== Drosophila melanogaster norpA, 1-phosphatidylinositol 4,5-bisphosphate phosphodiesterase ==

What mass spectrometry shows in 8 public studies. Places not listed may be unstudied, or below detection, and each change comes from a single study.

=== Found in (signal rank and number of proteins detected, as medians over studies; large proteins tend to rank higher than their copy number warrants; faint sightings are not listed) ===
  head | rank 130 of 4600 (4 studies, 48 to 280)
  larva | rank 930 of 5000 (1 study)
  whole body | rank 2100 of 4900 (2 studies, 1300 to 2900)
  S2R+ cells | rank 2900 of 4200 (1 study)
  prepupa | rank 4600 of 6900 (1 study)

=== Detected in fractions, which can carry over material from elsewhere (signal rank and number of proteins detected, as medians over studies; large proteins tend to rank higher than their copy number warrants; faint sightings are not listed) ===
  brain, mitochondria | rank 160 of 2000 (1 study)